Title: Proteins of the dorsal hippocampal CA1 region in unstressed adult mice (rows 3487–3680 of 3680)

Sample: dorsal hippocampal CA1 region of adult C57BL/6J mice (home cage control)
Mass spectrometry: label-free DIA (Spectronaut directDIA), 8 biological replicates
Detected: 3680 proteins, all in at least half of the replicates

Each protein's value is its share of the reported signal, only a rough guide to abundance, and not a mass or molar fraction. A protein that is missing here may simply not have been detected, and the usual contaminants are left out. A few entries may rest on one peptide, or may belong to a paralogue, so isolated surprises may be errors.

Rank	Gene	Amount (ppm)
3487	Smc3	5.9
3488	Rbmxl1	5.8
3489	Kifc2	5.8
3490	Galnt16	5.8
3491	Fam81a	5.8
3492	Yme1l1	5.8
3493	Bag4	5.8
3494	Abcf1	5.8
3495	Hdac2	5.8
3496	Anpep	5.8
3497	Ptbp3	5.7
3498	Ranbp6	5.7
3499	Nhp2	5.7
3500	Otud7b	5.7
3501	Cert1	5.7
3502	Stx4	5.6
3503	Mybbp1a	5.6
3504	Zmpste24	5.6
3505	Rusf1	5.6
3506	Slc23a2	5.5
3507	Nup155	5.5
3508	Tmem163	5.5
3509	Xpot	5.5
3510	Myl9	5.5
3511	Smcr8	5.4
3512	Cptp	5.4
3513	Tpbg	5.4
3514	Bsdc1	5.4
3515	Aagab	5.4
3516	Otud7a	5.3
3517	Adgrl2	5.3
3518	Lrrtm4	5.3
3519	Ampd3	5.3
3520	Kcnip2	5.3
3521	Chd4	5.2
3522	Mrpl14	5.2
3523	Ufsp2	5.2
3524	Slc20a2	5.2
3525	Osbpl10	5.2
3526	Fbxl20	5.2
3527	Arhgef17	5.2
3528	Abcb9	5.2
3529	Kazn	5.1
3530	Dpy30	5.1
3531	Sdc3	5.1
3532	Ubr3	5.1
3533	Rprd1a	5.1
3534	Zzef1	5.1
3535	Gfpt1	5
3536	Tars2	5
3537	Eml4	5
3538	Tns3	5
3539	Edc3	4.9
3540	Tspyl4	4.9
3541	Slc12a6	4.9
3542	Matn4	4.9
3543	Dock7	4.9
3544	Tubgcp3	4.8
3545	Carmil1	4.8
3546	Ctif	4.8
3547	Iqcb1	4.8
3548	Miga1	4.8
3549	Usp39	4.8
3550	Nup160	4.8
3551	Gabra3	4.7
3552	Nanp	4.7
3553	Rasgrf2	4.7
3554	Hdac1	4.6
3555	Plxna2	4.6
3556	Tinagl1	4.5
3557	Celsr2	4.5
3558	Srpra	4.5
3559	Sec24a	4.4
3560	Faim	4.4
3561	Agps	4.4
3562	Ces1c	4.4
3563	Dcc	4.4
3564	Ostf1	4.4
3565	Zyg11b	4.3
3566	Tbl1xr1	4.3
3567	Serpinh1	4.3
3568	Diaph1	4.3
3569	Pds5b	4.3
3570	Psmg1	4.3
3571	Rem2	4.3
3572	Exoc6	4.2
3573	Vti1a	4.2
3574	Slitrk3	4.2
3575	Coq8a	4.1
3576	Napepld	4.1
3577	Pnpla6	4.1
3578	Zng1	4.1
3579	Tbce	4.1
3580	Enpp2	4
3581	Usp30	4
3582	Scoc	4
3583	Apc	3.9
3584	Unc5c	3.9
3585	Dhx29	3.8
3586	Smarcd1	3.8
3587	Gucy1a1	3.8
3588	Cdkn2aip	3.8
3589	Iqgap1	3.8
3590	Ubac1	3.7
3591	Zswim8	3.7
3592	Vasp	3.6
3593	Pum1	3.6
3594	Erlin1	3.6
3595	Limd2	3.6
3596	Faf1	3.6
3597	Clec16a	3.6
3598	Thsd7a	3.6
3599	Gstt3	3.5
3600	Cpt1a	3.5
3601	Kcnj9	3.5
3602	Efnb1	3.5
3603	Des	3.5
3604	Maea	3.5
3605	Slit1	3.5
3606	Chga	3.5
3607	C2cd4c	3.5
3608	Phka1	3.4
3609	Kcnd3	3.3
3610	Wnk1	3.2
3611	Armh3	3.2
3612	Ccdc91	3.2
3613	Hmbs	3.1
3614	Mlycd	3.1
3615	Gale	3.1
3616	Atg16l1	3.1
3617	Tesc	3.1
3618	Cog5	3
3619	Cdkl5	3
3620	Sema4a	3
3621	Cutc	3
3622	Numa1	3
3623	Abcb1a	2.9
3624	Ehd2	2.9
3625	Pon2	2.9
3626	Grsf1	2.9
3627	Pcsk1	2.8
3628	Arf2	2.8
3629	Klc4	2.8
3630	C2cd5	2.7
3631	Lrrc8d	2.7
3632	Aftph	2.6
3633	Kcnq3	2.6
3634	Ptpn1	2.6
3635	Hmg20a	2.6
3636	Syt17	2.6
3637	Strbp	2.6
3638	Custos	2.6
3639	Myo1c	2.5
3640	Grm4	2.5
3641	Cdc73	2.5
3642	Ppp4c	2.5
3643	Cpeb4	2.4
3644	Sap18	2.4
3645	Prpf6	2.4
3646	Commd1	2.4
3647	Elp6	2.4
3648	Plxnd1	2.3
3649	Prrc2c	2.3
3650	Map4k2	2.3
3651	Yes1	2.2
3652	Rab22a	2.2
3653	Kcmf1	2.1
3654	Cacna1c	2.1
3655	Grk3	2.1
3656	Rwdd2a	2.1
3657	Camlg	2.1
3658	Atrx	2
3659	Tamalin	2
3660	Ints3	2
3661	Pals1	2
3662	Lrsam1	2
3663	Ahi1	2
3664	Irf2bpl	1.9
3665	Clstn3	1.9
3666	Washc2	1.7
3667	Arhgef25	1.7
3668	Kif3c	1.5
3669	Cnnm4	1.5
3670	Nyap2	1.5
3671	Col6a1	1.4
3672	Samd14	1.4
3673	Kndc1	1.4
3674	Lemd3	1.4
3675	Pnck	1.1
3676	Maged1	1.1
3677	Ogfod1	1
3678	U2surp	0.86
3679	Cradd	0.71
3680	Itgb2	0.68